**Tc00.1047053510351.90, Dihydrolipoamide acetyltransferase component of pyruvate dehydrogenase complex in Trypanosoma cruzi**

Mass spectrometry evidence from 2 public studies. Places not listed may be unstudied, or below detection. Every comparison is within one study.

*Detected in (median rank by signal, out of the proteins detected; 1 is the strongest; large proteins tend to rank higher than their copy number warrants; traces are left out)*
epimastigotes	rank 1200 of 7500 (1 study)
trypomastigotes	rank 1300 of 3400 (1 study)
cultured cells	rank 1100 of 1900 (1 study)
cultured cells	rank 1200 of 1900 (1 study)
amastigotes	rank 3200 of 4700 (1 study)

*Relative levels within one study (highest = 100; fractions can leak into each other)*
trypomastigotes 100, epimastigotes 58, amastigotes 12

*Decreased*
Trypanosoma cruzi CL Brener parasites; amastigote vs epimastigote stage: 4.7× (n=8)